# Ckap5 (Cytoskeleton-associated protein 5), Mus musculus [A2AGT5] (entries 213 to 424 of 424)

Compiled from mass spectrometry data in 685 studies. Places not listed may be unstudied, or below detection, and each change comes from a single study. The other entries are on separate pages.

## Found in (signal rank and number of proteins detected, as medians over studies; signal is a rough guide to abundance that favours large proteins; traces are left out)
• motor cortex | rank 1200 of 2100 (1 study)
• Hoxb8-derived macrophages | rank 1700 of 4300 (1 study)
• gonadal white adipocytes | rank 2300 of 7600 (1 study)
• microglia | rank 1900 of 5600 (10 studies, middle half 1900 to 2400)
• sublingual gland | rank 1600 of 3900 (1 study)
• spinal cord macrophages | rank 2500 of 8400 (1 study)
• tendon | rank 1500 of 3000 (2 studies, 440 to 2500)
• Y1 cells | rank 1600 of 3400 (1 study)
• AML12 cells | rank 1700 of 4100 (3 studies, 1500 to 1800)
• aortic root | rank 1300 of 2400 (1 study)
• nucleus accumbens | rank 1200 of 1900 (3 studies, 970 to 1300)
• alveolar type 2 cells | rank 1700 of 3700 (1 study)
• activated T cells | rank 1300 of 2300 (1 study)
• leukemia stem cells | rank 2100 of 6100 (2 studies, 1700 to 2500)
• muscle-tendon junction | rank 1600 of 3400 (1 study)
• forearm bone | rank 2200 of 6400 (1 study)
• forepaw | rank 1600 of 3500 (1 study)
• intestinal organoids | rank 1900 of 4600 (3 studies, 1400 to 2000)
• femur | rank 2200 of 6200 (1 study)
• immortalized bone marrow-derived macrophages | rank 2100 of 5700 (2 studies, 1700 to 2500)
• subcutaneous adipose tissue | rank 2600 of 8700 (1 study)
• skin | rank 2100 of 5400 (2 studies, 1700 to 2500)
• RAW264.7 cells (Mus musculus with Streptococcus suis) | rank 1500 of 2800 (1 study)
• Paneth cells | rank 1900 of 4600 (1 study)
• visceral adipose tissue | rank 2600 of 8700 (1 study)
• cortical thymic epithelial cells | rank 1500 of 2900 (1 study)
• soleus muscle | rank 2000 of 4900 (4 studies, 1300 to 2700)
• intestine | rank 2500 of 7600 (3 studies, 1100 to 4000)
• RIL-175 cells | rank 1200 of 1900 (1 study)
• right ventricle | rank 2000 of 4900 (3 studies, 1300 to 2000)
• quadriceps muscle | rank 1900 of 4200 (2 studies, 1700 to 2100)
• left ventricle | rank 2000 of 4900 (4 studies, 1200 to 2800)
• tibialis anterior muscle | rank 1200 of 1900 (1 study)
• pelvis | rank 2300 of 6100 (1 study)
• TtT/GF cells | rank 1300 of 2000 (1 study)
• lung neutrophils | rank 1800 of 4000 (2 studies, 1100 to 2600)
• skeletal muscle | rank 1800 of 3800 (7 studies, 670 to 2900)
• dentate gyrus | rank 1800 of 3800 (2 studies)
• colon | rank 2000 of 4400 (8 studies, middle half 1000 to 2100)
• Paneth cells (Mus musculus with Salmonella enterica) | rank 2000 of 4600 (1 study)
• brain endothelial cells | rank 2000 of 4300 (5 studies, 1400 to 2600)
• Hoxb8-FL cells | rank 1500 of 2600 (1 study)
• cecal submucosal edema | rank 1400 of 2100 (1 study)
• liver | rank 2300 of 5600 (54 studies, middle half 1300 to 2900)
• hematopoietic progenitor cells | rank 2500 of 6600 (1 study)
• pancreas | rank 2600 of 7000 (3 studies, 420 to 2800)
• stomach | rank 2700 of 7700 (3 studies, 2000 to 3400)
• calvarial osteoblasts | rank 2200 of 4800 (1 study)
• kidney | rank 2400 of 5800 (18 studies, middle half 1500 to 3000)
• kidney abscess (Mus musculus with Staphylococcus aureus) | rank 1400 of 2100 (1 study)
• large intestine | rank 2700 of 7300 (1 study)
• mIMCD-3 cells | rank 2300 of 5100 (2 studies, 820 to 3700)
• cecum | rank 2100 of 4200 (1 study)
• calvaria | rank 2200 of 4600 (1 study)
• circle of Willis | rank 2000 of 4000 (1 study)
• reticulocytes | rank 1600 of 2500 (1 study)
• small intestine | rank 2500 of 6000 (2 studies, 2400 to 2700)
• blood myeloid cells | rank 2600 of 6000 (1 study)
• 3T3-L1 adipocytes | rank 1800 of 3000 (1 study)
• bone marrow-derived dendritic cells | rank 1900 of 3200 (1 study)
• jejunum | rank 2600 of 5400 (3 studies, 2400 to 2800)
• synovial fluid cells | rank 2000 of 3100 (1 study)
• gastrocnemius muscle | rank 2300 of 4100 (3 studies, 1700 to 2300)
• pancreatic cancer cells | rank 3000 of 7100 (1 study)
• forebrain excitatory neurons | rank 2400 of 4700 (1 study)
• small intestine epithelium | rank 2300 of 4200 (2 studies, 2200 to 2500)
• cultured microglia | rank 3000 of 7000 (1 study)
• intestinal crypts | rank 2300 of 3800 (2 studies, 1700 to 2800)
• intestinal epithelial cells | rank 3200 of 7300 (1 study)
• osteoclasts | rank 2200 of 3400 (1 study)
• primary hepatocytes | rank 2700 of 4900 (2 studies, 2200 to 3300)
• Hoxb8-derived neutrophils | rank 2400 of 3900 (1 study)
• subcutaneous white adipose tissue | rank 3300 of 7100 (2 studies, 3200 to 3500)
• brown adipose tissue | rank 2700 of 4700 (7 studies, 750 to 3300)
• epididymal white adipose tissue | rank 2900 of 5500 (4 studies, 2000 to 3900)
• peritoneal macrophages | rank 3400 of 6800 (1 study)
• gonadal adipose tissue | rank 3300 of 6400 (1 study)
• aorta | rank 2600 of 4000 (4 studies, 810 to 2900)
• adipose tissue | rank 3500 of 6500 (1 study)
• splenic red pulp macrophages | rank 3500 of 6400 (1 study)
• pancreatic epithelial cells | rank 3200 of 5400 (1 study)
• marginal zone B cells | rank 3100 of 4900 (1 study)
• splenic marginal zone B cells | rank 3100 of 4900 (1 study)
• kidney tubules | rank 3500 of 6100 (2 studies, 3300 to 3800)
• mammary xenograft tumor (Homo sapiens with Mus musculus) | rank 4300 of 8300 (1 study)
• hippocampal graft (Homo sapiens with Mus musculus) | rank 5000 of 7600 (1 study)

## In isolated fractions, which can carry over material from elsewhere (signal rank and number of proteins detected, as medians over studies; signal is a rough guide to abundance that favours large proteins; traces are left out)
• embryonic fibroblasts, chromatin gradient fraction 3 | rank 33 of 990 (1 study)
• cerebral cortex, cytosol | rank 160 of 8200 (1 study)
• cerebral cortex, synaptoneurosomes | rank 170 of 8600 (1 study)
• embryonic fibroblasts, chromatin gradient fraction 4 | rank 80 of 1900 (1 study)
• hippocampus, cytosol | rank 190 of 7800 (1 study)
• brain, membranes | rank 140 of 3900 (3 studies, 110 to 380)
• embryonic fibroblasts, chromatin gradient fraction 2 | rank 120 of 1900 (1 study)
• cerebral cortex, synaptosomes | rank 270 of 6400 (2 studies, 190 to 350)
• brain, synaptic vesicles | rank 200 of 3100 (1 study)
• brain, myelin | rank 140 of 1000 (1 study)
• primary myoblasts, cytoplasm | rank 270 of 3800 (1 study)
• embryonic stem cells, nuclear extract | rank 280 of 3200 (2 studies, 190 to 380)
• pachytene/diplotene/diakinesis spermatocytes, chromatin | rank 230 of 2000 (1 study)
• hippocampus, synaptosomes | rank 380 of 4900 (4 studies, 240 to 1500)
• leptotene/zygotene spermatocytes, chromatin | rank 240 of 1700 (1 study)
• MC38 cells, culture medium | rank 250 of 1800 (1 study)
• spinal cord, insoluble fraction | rank 370 of 3800 (1 study)
• embryonic stem cells, mitotic chromosomes | rank 340 of 3100 (1 study)
• embryonic stem cells, nucleus | rank 430 of 4200 (3 studies, 260 to 1500)
• RAW264.7 cells, phagosomes | rank 380 of 2800 (1 study)
• brain, synaptoneurosomes | rank 470 of 4300 (1 study)
• C2C12 cells, cytoplasm | rank 610 of 6900 (1 study)
• liver, pericentric heterochromatin | rank 360 of 2100 (1 study)
• J774 macrophages, light membranes | rank 440 of 3100 (1 study)
• striatum, synaptic membranes | rank 440 of 3000 (1 study)
• MH-S cells, extracellular vesicles | rank 530 of 4300 (1 study)
• hippocampus, FACS-sorted mossy fiber synaptosomes | rank 420 of 2400 (1 study)
• cerebral cortex, synaptic fraction | rank 350 of 1700 (1 study)
• prefrontal cortex, synaptic membranes | rank 490 of 3100 (1 study)
• brain endothelial cells, extracellular vesicles | rank 630 of 4900 (1 study)
• heart, membranes | rank 630 of 4900 (1 study)
• retina outer nuclear layer, outer nuclear layer | rank 530 of 3200 (1 study)
• frontal cortex, synaptosomes | rank 540 of 3000 (1 study)
• heart left ventricle, soluble fraction | rank 610 of 3800 (1 study)
• striatum, synaptosomes | rank 910 of 7800 (1 study)
• stem cells, chromatin | rank 710 of 4600 (1 study)
• cortical neuron neurites, neurites | rank 750 of 4500 (1 study)
• cancer-associated fibroblasts, culture medium | rank 660 of 3400 (1 study)
• brain and spinal cord, myelin | rank 760 of 4400 (1 study)
• cerebellum, synaptic membranes | rank 640 of 3000 (1 study)
• retina photoreceptor segments, photoreceptor segments | rank 640 of 3000 (1 study)
• brain, synaptosomes | rank 500 of 1800 (1 study)
• hippocampus, synaptic membranes | rank 660 of 2900 (1 study)
• brown adipose tissue, mitochondria | rank 810 of 4300 (1 study)
• epiblast stem cells, chromatin | rank 780 of 4000 (1 study)
• bone marrow-derived macrophages, phagosomes | rank 590 of 2100 (1 study)
• small intestinal epithelial cells, cytosol | rank 910 of 4900 (1 study)
• brain, pericentric heterochromatin | rank 700 of 2800 (1 study)
• SCLC cells, extracellular vesicles | rank 640 of 2300 (1 study)
• pancreas, soluble fraction | rank 860 of 4000 (1 study)
• lung, extracellular vesicles | rank 750 of 2600 (1 study)
• heart, decellularized extracellular matrix | rank 760 of 2600 (1 study)
• intestinal organoids, mitochondria | rank 780 of 2700 (1 study)
• E0771 LM2 cells, plasma membrane | rank 890 of 3300 (1 study)
• embryonic stem cells, chromatin | rank 830 of 2900 (1 study)
• pluripotent stem cells, chromatin | rank 1300 of 5600 (1 study)
• cortical neuron soma, soma | rank 1300 of 5800 (1 study)
• retina, membranes | rank 1100 of 4200 (1 study)
• bone marrow, cytoplasm | rank 1500 of 7300 (1 study)
• early differentiated embryonic stem cells, chromatin | rank 1200 of 4200 (1 study)
• inferior colliculus, synaptosome-enriched P2 fraction | rank 1300 of 4700 (1 study)
• C2C12 cells, nucleus | rank 1500 of 5800 (1 study)
• gonadal white adipocytes, culture medium | rank 1800 of 6900 (1 study)
• liver, cytoplasm | rank 1800 of 6600 (1 study)
• lung, nuclear extract | rank 2100 of 7400 (1 study)

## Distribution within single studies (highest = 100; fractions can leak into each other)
• heart 100, liver 67, kidney 58, cerebellum 48, down to skeletal muscle 28
• brain 100, liver 38, kidney 37
• late 2-cell embryo 100, 4-cell embryo 99, 8-cell embryo 93, late 1-cell embryo 91, down to blastocyst 45
• brain 100, kidney 44, liver 38
• brain 100, lung 55, stomach 46, bone marrow 46, down to skeletal muscle 16
• sciatic nerve 100, dorsal root ganglion 79, dorsal spinal cord 58, paw skin 45
• fractions of 4T1 cells: blebbisomes 100, large extracellular vesicles 95, 2800 g pellet 76, small extracellular vesicles 54, down to motile vesicles 31

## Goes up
• activated vs naive — primary B cells from mouse lymph nodes — 1.7x (n=3)
• anti-CD40 + IL-4 (40 h) vs naive — B cells purified from lymph nodes of adult C57BL/6 mice — 1.6x (n=3)
• anti-IgM (40 h) vs naive — B cells purified from lymph nodes of adult C57BL/6 mice — 2.1x (n=3)
• anti-IgM + anti-CD40 (40 h) vs naive — B cells purified from lymph nodes of adult C57BL/6 mice — 2.1x (n=3)
• anti-IgM + anti-CD40 + IL-4 (40 h) vs naive — B cells purified from lymph nodes of adult C57BL/6 mice — 2.4x (n=3)
• anti-IgM + IL-4 (40 h) vs naive — B cells purified from lymph nodes of adult C57BL/6 mice — 2.3x (n=3)
• Fa2h knockout vs wild type, at 13 months of age — myelin purified from brains of mice — 1.9x (n=3)
• CD3/CD28 stimulation for 48 h vs not stimulated, Foxk1 knockout — CD8+ T cells from wild-type mice — 2.1x (n=4)
• epiblast-like cells (48 h differentiation) vs naive embryonic stem cells, both wild type — epiblast-like cells differentiated for 48 h from mouse J1 embryonic stem cells vs naive mouse J1 embryonic stem cells cultured in 2i/LIF — 1.5x (n=3)
• 8 weeks high-fat diet vs 8 weeks regular chow — epididymal visceral white adipose tissue of mice — 3.1x (n=5)
• Kras G12D induction (doxycycline 24 h) vs uninduced — organic phase (non-RNA-bound) protein fraction (OOPS) of mouse iKras pancreatic ductal adenocarcinoma cells — 1.6x (n=8)
• extracellular Kdo2-lipid A (1 ng/mL, 24 h) vs untreated — immortalized bone-marrow-derived macrophages from mice — 2.7x (n=3)
• Pam3CSK4 priming then transfected Kdo2-lipid A vs untreated — immortalized bone-marrow-derived macrophages from mice — 2.3x (n=3)
• Pam3CSK4 priming then transfected lipid IVa vs untreated — immortalized bone-marrow-derived macrophages from mice — 1.9x (n=3)
• 24 h activation with anti-CD3/CD28 vs resting, young mice — naive CD4+ T cells purified from spleens of mice — 1.6x (n=3)
• postnatal day 5 vs day 2 — oocytes isolated from mouse ovaries — 1.9x (n=6)
• postnatal day 15 vs day 10 — oocytes isolated from mouse ovaries — 1.5x (n=6)
• 24 h 2D culture of primary hepatocytes vs whole liver — primary hepatocytes isolated from liver of adult male C57BL/6NTac mice and 2D-cultured vs liver of adult male C57BL/6NTac mice — 3.5x (n=8)
• zygotene vs leptotene spermatocytes — sorted male germ cells from mouse testis — 1.6x (n=3)
• activated (CD11a-positive) vs control (CD11a-negative) CD4+ T cells, in wild-type mice — flow-sorted splenic CD4+ T cells from Plasmodium chabaudi-infected mice at day 6 of infection — 1.8x (n=3)
• activated (CD11a-positive) vs control (CD11a-negative) CD4+ T cells, in P2rx7 knockout mice — flow-sorted splenic CD4+ T cells from Plasmodium chabaudi-infected mice at day 6 of infection — 2x (n=3)
• R6/2 vs non-carrier, both with astrocyte-targeted ZFP — striatum of mice — 1.5x (n=3)

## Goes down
• quizartinib (24 h) vs untreated — mouse Ba/F3 cells expressing FLT3-ITD with the insertion in the juxtamembrane domain — 2.2x (n=4)
• quizartinib (24 h) vs untreated — mouse Ba/F3 cells expressing FLT3-ITD with the insertion in the tyrosine kinase domain — 1.7x (n=4)
• midostaurin (100 nM, 24 h) vs untreated — subcellular fractions of mouse Ba/F3 cells expressing FLT3-ITD in the juxtamembrane domain — 2x (n=3)
• blastocyst vs full-grown oocyte — blastocysts from C57BL/6J female x PWK/PhJ male mice, cultured in vitro from 8-cell embryos vs full-grown oocytes of C57BL/6J female mice — 2.7x (n=2)
• day 4 neutrophils vs day 0 progenitors, control cells — neutrophils differentiated from mouse Hoxb8 cells for 4 days vs mouse Hoxb8 cell-derived progenitors, before differentiation — 1.8x (n=3)
• IgE, IL-4 and IL-33 vs untreated — cultured primary mouse mast cells — 1.6x (n=4)
• 4F mini-oocytes (day 21) vs in vivo fully grown oocytes — oocyte-like cells (mini-oocytes) induced in culture from mouse embryonic stem cells vs fully grown oocytes collected from ovaries of mice — 1.5x (n=3)
• 8F mini-oocytes (day 21) vs in vivo fully grown oocytes — oocyte-like cells (mini-oocytes) induced in culture from mouse embryonic stem cells vs fully grown oocytes collected from ovaries of mice — 2x (n=3)
• valinomycin vs vehicle — mouse NIH-3T3 fibroblasts — 1.9x (n=3)
• valinomycin with oleic acid vs valinomycin alone — mouse NIH-3T3 fibroblasts — 1.5x (n=3)

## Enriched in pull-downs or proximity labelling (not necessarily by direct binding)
• CD5-OST pull-down vs wild-type control pull-down, anti-CD3 and anti-CD4 stimulation for 300 s — Strep-Tactin pull-downs from short-term expanded primary CD4+ T cells of mice — quantified only in CD5 300 s (n=3)
• AP-2α pull-down vs control IgG — anti-AP-2α pull-downs from embryonic mouse telencephalon (cortex) lysates vs anti-IgG pull-downs from embryonic mouse telencephalon (cortex) lysates — quantified only in AP-2α pull-down (n=5)
• Klf2 pull-down vs control pull-down — nuclear extracts of mouse embryonic stem cells incubated with beads — quantified only in Klf2 pull-down (n=2, technical repeats)
• BMAL1 pull-down vs IgG control, ZT4 — chromatin immunoprecipitates from formaldehyde-crosslinked lung of C57BL/6N mice — 3.4x (n=3)
• CLOCK pull-down vs IgG control, ZT4 — chromatin immunoprecipitates from formaldehyde-crosslinked lung of C57BL/6N mice — 4.9x (n=3)
• Advillin-Cre TurboID vs Cre-negative control, both given biotin water — streptavidin pull-downs from plantar paw skin of adult mice fed biotin water — 5.7x (n=9)

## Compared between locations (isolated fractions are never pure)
• MoVes vs small EVs — extracellular vesicles from mouse 4T1 breast cancer cells — 1.5x lower (n=3)
• MoVes vs large EVs — extracellular vesicles from mouse 4T1 breast cancer cells — 3.4x lower (n=3)
• brain capillary fraction vs whole brain lysate — Mus musculus — 3.6x lower (n=4)
• isolated brain endothelial cells vs full brain tissue — Mus musculus — 2.2x lower (n=4)
• GFP-positive interneurons vs GFP-negative cells, both sham — Mus musculus — 2.6x higher (n=6)
• nuclear extract vs cytosolic fraction — fractions of E14 mouse embryonic stem cells — 15x higher (n=2)
• heart vs skeletal muscle — Mus musculus — 3.5x higher (n=4)
• kidney vs brain — Mus musculus — 2.7x lower (n=2)
• kidney vs brain — Mus musculus — 2.3x lower (n=2)
• liver vs brain — Mus musculus — 2.6x lower (n=2)
• lung vs liver, ZT10 — Mus musculus nuclear extract — 2.3x higher (n=3)
• TIS vs parental cell lysate — Mus musculus T-cell blasts — 3.1x lower (n=3)
• telencephalon vs cerebellum — Mus musculus — 1.4x lower (n=4)
• tendon vs muscle-tendon junction — soleus muscle of mice, dissected into parts — 1.9x lower (n=4)

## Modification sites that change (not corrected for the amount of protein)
• S247 phosphorylation (A2AGT5): 32 °C vs 37 °C, both in 350 mOsm/l medium — quiescent primary lung fibroblasts from mice, grown to confluence in culture — 1.5x lower (n=2)